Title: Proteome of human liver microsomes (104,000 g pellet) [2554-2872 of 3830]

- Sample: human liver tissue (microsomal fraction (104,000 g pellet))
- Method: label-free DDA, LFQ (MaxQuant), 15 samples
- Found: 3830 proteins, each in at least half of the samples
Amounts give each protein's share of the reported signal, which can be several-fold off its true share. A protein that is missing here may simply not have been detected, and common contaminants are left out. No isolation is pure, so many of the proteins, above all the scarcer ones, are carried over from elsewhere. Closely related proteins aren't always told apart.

rank,gene,protein_id,description,abundance (ppm),known_location
2554,FAM98B,Q52LJ0,Protein FAM98B,15,nucleus and cytoplasm
2555,RAB29,O14966,Ras-related protein Rab-7L1,15,cell membrane and cytoplasm
2556,VSNL1,P62760,Visinin-like protein 1,15,
2557,GIMAP1,Q8WWP7,GTPase IMAP family member 1,15,endoplasmic reticulum and Golgi
2558,CEMIP2,Q9UHN6,Cell surface hyaluronidase CEMIP2,15,cell membrane
2559,GNL1,P36915,Guanine nucleotide-binding protein-like 1,15,
2560,EXOC7,Q9UPT5,Exocyst complex component 7,15,cytoplasm and cytosol
2561,VPS16,Q9H269,Vacuolar protein sorting-associated protein 16 homolog,15,late endosome membrane and lysosome
2562,PPCS,Q9HAB8,Phosphopantothenate--cysteine ligase,15,
2563,IGKV2-30/IGKV2D-30,P06310,Immunoglobulin kappa variable 2-30,15,secreted and cell membrane
2564,PIP4K2A,P48426,Phosphatidylinositol 5-phosphate 4-kinase type-2 alpha,15,cell membrane and nucleus
2565,GSTM3,P21266,Glutathione S-transferase Mu 3,15,cytoplasm
2566,TIMM9,Q9Y5J7,Mitochondrial import inner membrane translocase subunit Tim9,15,mitochondrion
2567,TXNRD2,Q9NNW7,"Thioredoxin reductase 2, mitochondrial",15,mitochondrion
2568,MRPL1,Q9BYD6,Large ribosomal subunit protein uL1m,15,mitochondrion
2569,H1-5,P16401,Histone H1.5,15,nucleus and chromosome
2570,GLIPR2,Q9H4G4,Golgi-associated plant pathogenesis-related protein 1,15,Golgi
2571,TSTD1,Q8NFU3,Thiosulfate:glutathione sulfurtransferase,15,cytoplasm and perinuclear region
2572,CSNK1A1,P48729,Casein kinase I isoform alpha,15,cytoplasm and cytoskeleton
2573,HELZ2,Q9BYK8,3'-5' exoribonuclease HELZ2,15,cytoplasm
2574,TCERG1,O14776,Transcription elongation regulator 1,15,nucleus
2575,METAP1,P53582,Methionine aminopeptidase 1,14,cytoplasm
2576,AAAS,Q9NRG9,Aladin,14,nucleus and nuclear pore complex
2577,GP1BB,P13224,Platelet glycoprotein Ib beta chain,14,membrane
2578,MRPL11,Q9Y3B7,Large ribosomal subunit protein uL11m,14,mitochondrion
2579,SHFL,Q9NUL5,Shiftless antiviral inhibitor of ribosomal frameshifting protein,14,cytoplasm and nucleus
2580,CYP7A1,P22680,Cytochrome P450 7A1,14,endoplasmic reticulum and microsome membrane
2581,FKBP9,O95302,Peptidyl-prolyl cis-trans isomerase FKBP9,14,endoplasmic reticulum
2582,EIF2B3,Q9NR50,Translation initiation factor eIF2B subunit gamma,14,cytoplasm and cytosol
2583,ORMDL2/ORMDL1,Q53FV1,ORM1-like protein 2,14,endoplasmic reticulum
2584,DRG2,P55039,Developmentally-regulated GTP-binding protein 2,14,nucleus and cytoplasm
2585,MROH1,Q8NDA8,Maestro heat-like repeat-containing protein family member 1,14,lysosome
2586,UBA7,P41226,Ubiquitin-like modifier-activating enzyme 7,14,cytoplasm and nucleus
2587,RPTOR,Q8N122,Regulatory-associated protein of mTOR,14,lysosome and cytoplasm
2588,MTMR12,Q9C0I1,Myotubularin-related protein 12,14,cytoplasm and sarcoplasmic reticulum
2589,DHRS13,Q6UX07,Dehydrogenase/reductase SDR family member 13,14,secreted
2590,CUL5,Q93034,Cullin-5,14,nucleus
2591,CNNM3,Q8NE01,Metal transporter CNNM3,14,cell membrane
2592,TAOK3,Q9H2K8,Serine/threonine-protein kinase TAO3,14,cytoplasm and cell membrane
2593,GPR107,Q5VW38,Protein GPR107,14,cell membrane and Golgi
2594,PF4/PF4V1,P02776,Platelet factor 4,14,secreted
2595,BET1,O15155,BET1 homolog,14,endoplasmic reticulum and Golgi
2596,RBM8A,Q9Y5S9,RNA-binding protein 8A,14,nucleus and cytoplasm
2597,ISG15,P05161,Ubiquitin-like protein ISG15,14,cytoplasm and secreted
2598,ARHGEF7,Q14155,Rho guanine nucleotide exchange factor 7,14,cell junction and focal adhesion
2599,FUOM,A2VDF0,Fucose mutarotase,14,
2600,HVCN1,Q96D96,Voltage-gated hydrogen channel 1,14,cell membrane and apical cell membrane
2601,PGM3,O95394,Phosphoacetylglucosamine mutase,14,
2602,PPP2CA/PPP2CB,P67775,Serine/threonine-protein phosphatase 2A catalytic subunit alpha isoform,14,cytoplasm and nucleus
2603,RBM39,Q14498,RNA-binding protein 39,14,nucleus
2604,SNRPE,P62304,Small nuclear ribonucleoprotein E,14,cytoplasm and cytosol
2605,KGD4,P82909,Alpha-ketoglutarate dehydrogenase component 4,14,mitochondrion
2606,PPM1A,P35813,Protein phosphatase 1A,14,nucleus and cytoplasm
2607,HDHD5,Q9BXW7,Haloacid dehalogenase-like hydrolase domain-containing 5,14,
2608,SNX4,O95219,Sorting nexin-4,14,early endosome membrane
2609,MOSPD2,Q8NHP6,Motile sperm domain-containing protein 2,14,endoplasmic reticulum
2610,DYNC1LI1,Q9Y6G9,Cytoplasmic dynein 1 light intermediate chain 1,14,cytoplasm and chromosome
2611,CYP4F22,Q6NT55,Ultra-long-chain fatty acid omega-hydroxylase,14,endoplasmic reticulum and microsome membrane
2612,NPEPPS,P55786,Puromycin-sensitive aminopeptidase,14,cytoplasm and cytosol
2613,BROX,Q5VW32,BRO1 domain-containing protein BROX,14,nucleus
2614,UBXN1,Q04323,UBX domain-containing protein 1,14,cytoplasm
2615,DMAC1,Q96GE9,Distal membrane-arm assembly complex protein 1,14,mitochondrion
2616,PTGR3,Q8N4Q0,Prostaglandin reductase 3,14,peroxisome
2617,COA6,Q5JTJ3,Cytochrome c oxidase assembly factor 6 homolog,14,mitochondrion
2618,SH3GLB1,Q9Y371,Endophilin-B1,14,cytoplasm and Golgi
2619,STING1,Q86WV6,Stimulator of interferon genes protein,14,endoplasmic reticulum and cytoplasm
2620,PLPP6,Q8IY26,Polyisoprenoid diphosphate/phosphate phosphohydrolase PLPP6,14,endoplasmic reticulum and nucleus
2621,PARP10,Q53GL7,Protein mono-ADP-ribosyltransferase PARP10,14,nucleus and nucleolus
2622,EIF4E,P06730,Eukaryotic translation initiation factor 4E,14,cytoplasm and p-body
2623,AGTRAP,Q6RW13,Type-1 angiotensin II receptor-associated protein,14,endoplasmic reticulum and Golgi
2624,C2,P06681,Complement C2,14,secreted and cell surface
2625,SERPINA11,Q86U17,Serpin A11,14,secreted
2626,PPP1R21,Q6ZMI0,Protein phosphatase 1 regulatory subunit 21,14,early endosome
2627,FXR2,P51116,RNA-binding protein FXR2,14,cytoplasm and cytoplasmic ribonucleoprotein granule
2628,VTA1,Q9NP79,Vacuolar protein sorting-associated protein VTA1 homolog,14,cytoplasm and endosome membrane
2629,VPS25,Q9BRG1,Vacuolar protein-sorting-associated protein 25,14,cytoplasm and endosome membrane
2630,SIRPA,P78324,Tyrosine-protein phosphatase non-receptor type substrate 1,14,membrane
2631,KYNU,Q16719,Kynureninase,14,cytoplasm and cytosol
2632,PITPNA,Q00169,Phosphatidylinositol transfer protein alpha isoform,14,cytoplasm and nucleus
2633,CAPN2,P17655,Calpain-2 catalytic subunit,14,cytoplasm and cell membrane
2634,CAB39,Q9Y376,Calcium-binding protein 39,14,cytoplasm
2635,SUCLA2,Q9P2R7,"Succinate--CoA ligase [ADP-forming] subunit beta, mitochondrial",13,mitochondrion
2636,PRKCA,P17252,Protein kinase C alpha type,13,cytoplasm and cell membrane
2637,TIMM10,P62072,Mitochondrial import inner membrane translocase subunit Tim10,13,mitochondrion
2638,SLC44A1,Q8WWI5,Choline transporter-like protein 1,13,cell membrane and mitochondrion
2639,MRPL23,Q16540,Large ribosomal subunit protein uL23m,13,mitochondrion
2640,MRPL44,Q9H9J2,Large ribosomal subunit protein mL44,13,mitochondrion
2641,ARAF,P10398,Serine/threonine-protein kinase A-Raf,13,
2642,MYO7A,Q13402,Unconventional myosin-VIIa,13,cytoplasm and cell cortex
2643,SLIRP,Q9GZT3,"SRA stem-loop-interacting RNA-binding protein, mitochondrial",13,mitochondrion and nucleus
2644,TXNDC15,Q96J42,Thioredoxin domain-containing protein 15,13,cell projection and cilium membrane
2645,CPB2,Q96IY4,Carboxypeptidase B2,13,secreted
2646,TPD52L1,Q16890,Tumor protein D53,13,
2647,CPSF6,Q16630,Cleavage and polyadenylation specificity factor subunit 6,13,nucleus and nucleoplasm
2648,SLC35E1,Q96K37,Solute carrier family 35 member E1,13,membrane
2649,TMEM177,Q53S58,Transmembrane protein 177,13,mitochondrion
2650,ADI1,Q9BV57,Acireductone dioxygenase,13,cytoplasm and nucleus
2651,HPCAL1/HPCA,P37235,Hippocalcin-like protein 1,13,membrane
2652,TRAPPC12,Q8WVT3,Trafficking protein particle complex subunit 12,13,endoplasmic reticulum and nucleus
2653,MRPS7,Q9Y2R9,Small ribosomal subunit protein uS7m,13,mitochondrion
2654,PEF1,Q9UBV8,Peflin,13,cytoplasm and endoplasmic reticulum
2655,FKBP5,Q13451,Peptidyl-prolyl cis-trans isomerase FKBP5,13,cytoplasm and nucleus
2656,SF3B2,Q13435,Splicing factor 3B subunit 2,13,nucleus
2657,PPM1B,O75688,Protein phosphatase 1B,13,cytoplasm and cytosol
2658,SCRN2,Q96FV2,Secernin-2,13,
2659,PTCD3,Q96EY7,Small ribosomal subunit protein mS39,13,mitochondrion
2660,PPP1CB,P62140,Serine/threonine-protein phosphatase PP1-beta catalytic subunit,13,cytoplasm and nucleus
2661,GARS1,P41250,Glycine--tRNA ligase,13,cytoplasm and cell projection
2662,KHSRP,Q92945,Far upstream element-binding protein 2,13,nucleus and cytoplasm
2663,TIMM21,Q9BVV7,Mitochondrial import inner membrane translocase subunit Tim21,13,mitochondrion
2664,ELOC,Q15369,Elongin-C,13,nucleus
2665,ABCG8,Q9H221,ATP-binding cassette sub-family G member 8,13,cell membrane and apical cell membrane
2666,SELENOS,Q9BQE4,Selenoprotein S,13,endoplasmic reticulum and cytoplasm
2667,COMMD7,Q86VX2,COMM domain-containing protein 7,13,cytoplasmic vesicle
2668,MT-ND2,P03891,NADH-ubiquinone oxidoreductase chain 2,13,mitochondrion
2669,RAB43,Q86YS6,Ras-related protein Rab-43,13,cytoplasmic vesicle and phagosome
2670,TDO2,P48775,"Tryptophan 2,3-dioxygenase",13,
2671,YIPF4,Q9BSR8,Protein YIPF4,13,Golgi
2672,NFIC,P08651,Nuclear factor 1 C-type,13,nucleus
2673,PVR,P15151,Poliovirus receptor,13,cell membrane and secreted
2674,EFTUD2,Q15029,116 kDa U5 small nuclear ribonucleoprotein component,13,nucleus
2675,TMBIM1,Q969X1,Protein lifeguard 3,13,membrane and lysosome
2676,SF3B1,O75533,Splicing factor 3B subunit 1,13,nucleus
2677,PAFAH1B1,P43034,Platelet-activating factor acetylhydrolase IB subunit beta,13,cytoplasm and cytoskeleton
2678,CLCN7,P51798,H(+)/Cl(-) exchange transporter 7,13,lysosome
2679,TIMM17B,O60830,Mitochondrial import inner membrane translocase subunit Tim17-B,13,mitochondrion
2680,C4BPB,P20851,C4b-binding protein beta chain,13,secreted
2681,HBS1L,Q9Y450,HBS1-like protein,13,cytoplasm
2682,CMTM6,Q9NX76,CKLF-like MARVEL transmembrane domain-containing protein 6,13,cell membrane and early endosome membrane
2683,SAP18,O00422,Histone deacetylase complex subunit SAP18,13,nucleus and cytoplasm
2684,GAMT,Q14353,Guanidinoacetate N-methyltransferase,13,
2685,PRPF8,Q6P2Q9,Pre-mRNA-processing-splicing factor 8,13,nucleus
2686,CTSF,Q9UBX1,Cathepsin F,13,lysosome
2687,ACSF2,Q96CM8,"Medium-chain acyl-CoA ligase ACSF2, mitochondrial",13,mitochondrion
2688,YTHDF3,Q7Z739,YTH domain-containing family protein 3,13,cytoplasm and cytosol
2689,ELOB,Q15370,Elongin-B,13,nucleus
2690,MRPL19,P49406,Large ribosomal subunit protein bL19m,13,mitochondrion
2691,ADD2,P35612,Beta-adducin,13,cytoplasm and cytoskeleton
2692,LACTB2,Q53H82,Endoribonuclease LACTB2,12,mitochondrion
2693,CPNE1,Q99829,Copine-1,12,nucleus and cytoplasm
2694,PPP1R7,Q15435,Protein phosphatase 1 regulatory subunit 7,12,nucleus
2695,PSMF1,Q92530,Proteasome inhibitor PI31 subunit,12,cytoplasm and endoplasmic reticulum
2696,ARHGAP35,Q9NRY4,Rho GTPase-activating protein 35,12,cytoplasm and cytoskeleton
2697,MAN1B1,Q9UKM7,"Endoplasmic reticulum mannosyl-oligosaccharide 1,2-alpha-mannosidase",12,endoplasmic reticulum
2698,ENDOG,Q14249,"Endonuclease G, mitochondrial",12,mitochondrion
2699,EXOC2,Q96KP1,Exocyst complex component 2,12,midbody and midbody ring
2700,MCEE,Q96PE7,"Methylmalonyl-CoA epimerase, mitochondrial",12,mitochondrion
2701,FAS,P25445,Tumor necrosis factor receptor superfamily member 6,12,cell membrane and membrane raft
2702,CHMP1B,Q7LBR1,Charged multivesicular body protein 1b,12,cytoplasm and cytosol
2703,RASIP1,Q5U651,Ras-interacting protein 1,12,cytoplasm and perinuclear region
2704,POFUT2,Q9Y2G5,GDP-fucose protein O-fucosyltransferase 2,12,endoplasmic reticulum and Golgi
2705,NAXE,Q8NCW5,NAD(P)H-hydrate epimerase,12,mitochondrion and secreted
2706,PLPP3,O14495,Phospholipid phosphatase 3,12,cell membrane and basolateral cell membrane
2707,ATP6V1F,Q16864,V-type proton ATPase subunit F,12,cytoplasmic vesicle and secretory vesicle
2708,ITPR1,Q14643,"Inositol 1,4,5-trisphosphate-gated calcium channel ITPR1",12,endoplasmic reticulum and cytoplasmic vesicle
2709,AMPD2,Q01433,AMP deaminase 2,12,
2710,MACF1,Q9UPN3,"Microtubule-actin cross-linking factor 1, isoforms 1/2/3/4/5",12,cytoplasm and cytoskeleton
2711,C18orf32,Q8TCD1,UPF0729 protein C18orf32,12,endoplasmic reticulum and lipid droplet
2712,TMOD3,Q9NYL9,Tropomodulin-3,12,cytoplasm and cytoskeleton
2713,ACTR10,Q9NZ32,Actin-related protein 10,12,cytoplasm and cytoskeleton
2714,YTHDC2,Q9H6S0,3'-5' RNA helicase YTHDC2,12,cytoplasm and perinuclear region
2715,VPS36,Q86VN1,Vacuolar protein-sorting-associated protein 36,12,cytoplasm and endosome
2716,HEPACAM,Q14CZ8,Hepatic and glial cell adhesion molecule,12,cytoplasm and cell membrane
2717,VAMP5,O95183,Vesicle-associated membrane protein 5,12,cell membrane and endomembrane system
2718,GRB14,Q14449,Growth factor receptor-bound protein 14,12,cytoplasm and endosome membrane
2719,STX16,O14662,Syntaxin-16,12,Golgi and cytoplasm
2720,ACAT1,E9PKF3,,12,
2721,MRPL38,Q96DV4,Large ribosomal subunit protein mL38,12,mitochondrion
2722,MRPL46,Q9H2W6,Large ribosomal subunit protein mL46,12,mitochondrion
2723,ENTPD1,P49961,Ectonucleoside triphosphate diphosphohydrolase 1,12,membrane and caveola
2724,RUFY1,Q96T51,RUN and FYVE domain-containing protein 1,12,early endosome membrane
2725,MAN1A2,O60476,"Mannosyl-oligosaccharide 1,2-alpha-mannosidase IB",12,Golgi
2726,MSRA,Q9UJ68,Mitochondrial peptide methionine sulfoxide reductase,12,mitochondrion and cytoplasm
2727,PLIN1,O60240,Perilipin-1,12,endoplasmic reticulum and lipid droplet
2728,RSL1D1,O76021,Ribosomal L1 domain-containing protein 1,12,nucleus and nucleolus
2729,THRAP3,Q9Y2W1,Thyroid hormone receptor-associated protein 3,12,nucleus and nucleoplasm
2730,FAM114A1,Q8IWE2,Protein NOXP20,12,cytoplasm
2731,EPS15L1,Q9UBC2,Epidermal growth factor receptor substrate 15-like 1,12,cell membrane and nucleus
2732,SNX17,Q15036,Sorting nexin-17,12,cytoplasm and early endosome
2733,NUP155,O75694,Nuclear pore complex protein Nup155,12,nucleus and nuclear pore complex
2734,C19orf25,Q9UFG5,UPF0449 protein C19orf25,12,
2735,ASPG,Q86U10,60 kDa lysophospholipase,12,
2736,MT-ATP8,P03928,ATP synthase F(0) complex subunit 8,12,mitochondrion
2737,BMP2K,Q9NSY1,BMP-2-inducible protein kinase,12,nucleus
2738,PPP1R3B,Q86XI6,Protein phosphatase 1 regulatory subunit 3B,12,
2739,LMBRD1,Q9NUN5,Lysosomal cobalamin transport escort protein LMBD1,12,endoplasmic reticulum and lysosome
2740,SQSTM1,Q13501,Sequestosome-1,12,cytoplasmic vesicle and autophagosome
2741,GIT2,Q14161,ARF GTPase-activating protein GIT2,12,
2742,EDEM2,Q9BV94,ER degradation-enhancing alpha-mannosidase-like protein 2,12,endoplasmic reticulum
2743,PTPRJ,Q12913,Receptor-type tyrosine-protein phosphatase eta,12,cell membrane and cell projection
2744,NADSYN1,Q6IA69,Glutamine-dependent NAD(+) synthetase,12,
2745,RHBDD1,Q8TEB9,Rhomboid-related protein 4,12,endoplasmic reticulum and mitochondrion
2746,BZW2,Q9Y6E2,eIF5-mimic protein 1,12,cytoplasm
2747,LDLR,P01130,Low-density lipoprotein receptor,12,cell membrane and membrane
2748,COMMD8,Q9NX08,COMM domain-containing protein 8,12,cytoplasm and nucleus
2749,RHCE/RHD,P18577,Blood group Rh(CE) polypeptide,11,membrane
2750,SLC17A5,Q9NRA2,Sialin,11,basolateral cell membrane and cytoplasmic vesicle
2751,IRGQ,Q8WZA9,Immunity-related GTPase family Q protein,11,lysosome and cytoplasmic vesicle
2752,KBTBD11,O94819,Kelch repeat and BTB domain-containing protein 11,11,
2753,CDNF,Q49AH0,Cerebral dopamine neurotrophic factor,11,secreted
2754,ENDOD1,O94919,Endonuclease domain-containing 1 protein,11,secreted
2755,MRPL37,Q9BZE1,Large ribosomal subunit protein mL37,11,mitochondrion
2756,ASPN,Q9BXN1,Asporin,11,secreted and extracellular space
2757,DDX3Y,O15523,ATP-dependent RNA helicase DDX3Y,11,cytoplasm and nucleus
2758,GNAI1,P63096,Guanine nucleotide-binding protein G(i) subunit alpha-1,11,nucleus and cytoplasm
2759,ASCC2,Q9H1I8,Activating signal cointegrator 1 complex subunit 2,11,nucleus
2760,HEATR5B,Q9P2D3,HEAT repeat-containing protein 5B,11,cytoplasm and perinuclear region
2761,PFKFB1,P16118,"6-phosphofructo-2-kinase/fructose-2,6-bisphosphatase 1",11,
2762,FOLR2,P14207,Folate receptor beta,11,cell membrane and secreted
2763,PTPN6,P29350,Tyrosine-protein phosphatase non-receptor type 6,11,cytoplasm and nucleus
2764,TRIOBP,Q9H2D6,TRIO and F-actin-binding protein,11,nucleus and cytoplasm
2765,COPG2,Q9UBF2,Coatomer subunit gamma-2,11,cytoplasm and cytosol
2766,TNKS1BP1,Q9C0C2,182 kDa tankyrase-1-binding protein,11,nucleus and cytoplasm
2767,TMEM179B,Q7Z7N9,Transmembrane protein 179B,11,membrane
2768,ELOVL2,Q9NXB9,Very long chain fatty acid elongase 2,11,endoplasmic reticulum
2769,CPN2,P22792,Carboxypeptidase N subunit 2,11,secreted
2770,NDUFAF3,Q9BU61,NADH dehydrogenase [ubiquinone] 1 alpha subcomplex assembly factor 3,11,nucleus and mitochondrion
2771,SMIM12,Q96EX1,Small integral membrane protein 12,11,membrane
2772,MVD,P53602,Diphosphomevalonate decarboxylase,11,cytoplasm
2773,HCCS,P53701,Holocytochrome c-type synthase,11,mitochondrion and membrane
2774,VPS13C,Q709C8,Intermembrane lipid transfer protein VPS13C,11,mitochondrion and lipid droplet
2775,MRPL17,Q9NRX2,Large ribosomal subunit protein bL17m,11,mitochondrion
2776,SFXN4,Q6P4A7,Sideroflexin-4,11,mitochondrion
2777,ROCK2,O75116,Rho-associated protein kinase 2,11,cytoplasm and cell membrane
2778,ANXA3,P12429,Annexin A3,11,
2779,GFUS,Q13630,GDP-L-fucose synthase,11,
2780,DENR,O43583,Density-regulated protein,11,cytoplasm
2781,RAC2,P15153,Ras-related C3 botulinum toxin substrate 2,11,cytoplasm
2782,BRCC3,P46736,Lys-63-specific deubiquitinase BRCC36,11,nucleus and cytoplasm
2783,WDR81,Q562E7,WD repeat-containing protein 81,11,early endosome membrane and late endosome membrane
2784,CHMP1A,Q9HD42,Charged multivesicular body protein 1a,11,cytoplasm and endosome membrane
2785,CDHR5,Q9HBB8,Cadherin-related family member 5,11,apical cell membrane and cell projection
2786,COQ8A,Q8NI60,"Atypical kinase COQ8A, mitochondrial",11,mitochondrion
2787,MKKS,Q9HB66,Alternative protein MKKS,11,
2788,PEX13,Q92968,Peroxisomal membrane protein PEX13,11,peroxisome
2789,VPS13D,Q5THJ4,Intermembrane lipid transfer protein VPS13D,11,
2790,CACFD1,Q9UGQ2,Calcium channel flower homolog,11,cell membrane and cytoplasmic vesicle
2791,RAB12,Q6IQ22,Ras-related protein Rab-12,11,recycling endosome membrane and lysosome
2792,GLUD2,P49448,"Glutamate dehydrogenase 2, mitochondrial",11,mitochondrion
2793,RANBP2/RGPD5,P49792,E3 SUMO-protein ligase RanBP2,11,nucleus and nuclear pore complex
2794,PARL,Q9H300,"Presenilin-associated rhomboid-like protein, mitochondrial",11,mitochondrion and nucleus
2795,SLC12A7,Q9Y666,Solute carrier family 12 member 7,11,cell membrane
2796,FADS2,O95864,Acyl-CoA 6-desaturase,11,endoplasmic reticulum
2797,SETD3,Q86TU7,Actin-histidine N-methyltransferase,11,cytoplasm and nucleus
2798,USP24,Q9UPU5,Ubiquitin carboxyl-terminal hydrolase 24,11,
2799,DNAJC19,Q96DA6,Mitochondrial import inner membrane translocase subunit TIM14,11,mitochondrion
2800,NUP210,Q8TEM1,Nuclear pore membrane glycoprotein 210,11,nucleus and nuclear pore complex
2801,YIF1B,Q5BJH7,Protein YIF1B,11,endoplasmic reticulum and Golgi
2802,VASN,Q6EMK4,Vasorin,11,membrane and secreted
2803,NEMF,O60524,Ribosome quality control complex subunit NEMF,11,cytoplasm and cytosol
2804,DCTN3,O75935,Dynactin subunit 3,11,cytoplasm and cytoskeleton
2805,ITGA6,P23229,Integrin alpha-6,11,cell membrane
2806,CDH2,P19022,Cadherin-2,11,cell membrane and sarcolemma
2807,CAST,P20810,Calpastatin,11,
2808,PTP4A2/PTP4A1,Q12974,Protein tyrosine phosphatase type IVA 2,11,cell membrane and early endosome
2809,TARDBP,Q13148,TAR DNA-binding protein 43,11,nucleus and cytoplasm
2810,HKDC1,Q2TB90,Hexokinase HKDC1,11,cytoplasm and mitochondrion
2811,MAP7,Q14244,Ensconsin,11,cytoplasm and perinuclear region
2812,CHMP5,Q9NZZ3,Charged multivesicular body protein 5,11,cytoplasm and cytosol
2813,NRP2,O60462,Neuropilin-2,11,membrane and secreted
2814,POGLUT2,Q6UW63,Protein O-glucosyltransferase 2,11,endoplasmic reticulum
2815,CARD19,Q96LW7,Caspase recruitment domain-containing protein 19,11,nucleus and endoplasmic reticulum
2816,RPS6KA3,P51812,Ribosomal protein S6 kinase alpha-3,11,nucleus and cytoplasm
2817,MARS2,Q96GW9,"Methionine--tRNA ligase, mitochondrial",11,mitochondrion
2818,TXNDC17,Q9BRA2,Thioredoxin domain-containing protein 17,11,cytoplasm
2819,NANS,Q9NR45,N-acetylneuraminate-9-phosphate synthase,11,
2820,ACOT9,Q9Y305,"Acyl-coenzyme A thioesterase 9, mitochondrial",10,mitochondrion
2821,SLC25A17,O43808,Peroxisomal membrane protein PMP34,10,cytoplasm and peroxisome
2822,NAGA,P17050,Alpha-N-acetylgalactosaminidase,10,lysosome
2823,CMC2,Q9NRP2,COX assembly mitochondrial protein 2 homolog,10,mitochondrion
2824,PSMD10,O75832,26S proteasome non-ATPase regulatory subunit 10,10,cytoplasm and nucleus
2825,SUN2,Q9UH99,SUN domain-containing protein 2,10,nucleus and endosome membrane
2826,BNIP3,Q12983,BCL2/adenovirus E1B 19 kDa protein-interacting protein 3,10,mitochondrion
2827,EMC7,Q9NPA0,Endoplasmic reticulum membrane protein complex subunit 7,10,endoplasmic reticulum
2828,TRAPPC11,Q7Z392,Trafficking protein particle complex subunit 11,10,Golgi
2829,MAPRE2,Q15555,Microtubule-associated protein RP/EB family member 2,10,cytoplasm and cytoskeleton
2830,FKBP1A,P62942,Peptidyl-prolyl cis-trans isomerase FKBP1A,10,cytoplasm and cytosol
2831,CSK,P41240,Tyrosine-protein kinase CSK,10,cytoplasm and cell membrane
2832,PROC,P04070,Vitamin K-dependent protein C,10,secreted and Golgi
2833,ATP6V1H,Q9UI12,V-type proton ATPase subunit H,10,cytoplasmic vesicle and clathrin-coated vesicle membrane
2834,SLC2A3/SLC2A14,P11169,"Solute carrier family 2, facilitated glucose transporter member 3",10,cell membrane and perikaryon
2835,GSPT1,P15170,Eukaryotic peptide chain release factor GTP-binding subunit ERF3A,10,
2836,TLR3,O15455,Toll-like receptor 3,10,endoplasmic reticulum and endosome membrane
2837,MRPL15,Q9P015,Large ribosomal subunit protein uL15m,10,mitochondrion
2838,MCAT,Q8IVS2,"Malonyl-CoA-acyl carrier protein transacylase, mitochondrial",10,mitochondrion
2839,TPSAB1/TPSB2,Q15661,Tryptase alpha/beta-1,10,secreted
2840,PHYHD1,Q5SRE7,Phytanoyl-CoA dioxygenase domain-containing protein 1,10,
2841,WDR37,Q9Y2I8,WD repeat-containing protein 37,10,cytoplasm and nucleus
2842,FUBP1,Q96AE4,Far upstream element-binding protein 1,10,nucleus
2843,MYCBP2,O75592,E3 ubiquitin-protein ligase MYCBP2,10,nucleus and cell projection
2844,PIGT,Q969N2,GPI-anchor transamidase component PIGT,10,endoplasmic reticulum
2845,GFER,P55789,FAD-linked sulfhydryl oxidase ALR,10,mitochondrion and cytoplasm
2846,NMI,Q13287,N-myc-interactor,10,cytoplasm and nucleus
2847,CACNA2D1,P54289,Voltage-dependent calcium channel subunit alpha-2/delta-1,10,membrane and cell membrane
2848,IGLV1-51,P01701,Immunoglobulin lambda variable 1-51,10,secreted and cell membrane
2849,DEK,P35659,Protein DEK,10,nucleus
2850,HTT,P42858,Huntingtin,10,cytoplasm and nucleus
2851,COPS2,P61201,COP9 signalosome complex subunit 2,10,cytoplasm and nucleus
2852,SORBS1,Q9BX66,Sorbin and SH3 domain-containing protein 1,10,cell junction and adherens junction
2853,MASP2,O00187,Mannan-binding lectin serine protease 2,10,secreted
2854,USP7,Q93009,Ubiquitin carboxyl-terminal hydrolase 7,10,nucleus and cytoplasm
2855,NMT2,O60551,Glycylpeptide N-tetradecanoyltransferase 2,10,cytoplasm and membrane
2856,MRPS22,P82650,Small ribosomal subunit protein mS22,9.9,mitochondrion
2857,PLIN5,Q00G26,Perilipin-5,9.9,lipid droplet and cytoplasm
2858,OBSCN,Q5VST9,Obscurin,9.9,cytoplasm and myofibril
2859,FAM234A,Q9H0X4,Protein FAM234A,9.9,membrane
2860,DNAJC16,Q9Y2G8,DnaJ homolog subfamily C member 16,9.9,endoplasmic reticulum
2861,WASL,O00401,Actin nucleation-promoting factor WASL,9.9,cytoplasm and cytoskeleton
2862,LSG1,Q9H089,Large subunit GTPase 1 homolog,9.9,cytoplasm and endoplasmic reticulum
2863,PSME4,Q14997,Proteasome activator complex subunit 4,9.9,cytoplasm and cytosol
2864,CDK5,Q00535,Cyclin-dependent kinase 5,9.9,cytoplasm and nucleus
2865,CUX1,P39880,Homeobox protein cut-like 1,9.9,nucleus
2866,LANCL2,Q9NS86,LanC-like protein 2,9.8,nucleus and cytoplasm
2867,ZC3H7B,Q9UGR2,Zinc finger CCCH domain-containing protein 7B,9.8,nucleus
2868,FRK,P42685,Tyrosine-protein kinase FRK,9.8,cytoplasm and nucleus
2869,ITGAX,P20702,Integrin alpha-X,9.8,membrane
2870,FBLN1,P23142,Fibulin-1,9.7,secreted and extracellular space
2871,LAMB2,P55268,Laminin subunit beta-2,9.7,secreted and extracellular space
2872,ARRB2,P32121,Beta-arrestin-2,9.7,cytoplasm and nucleus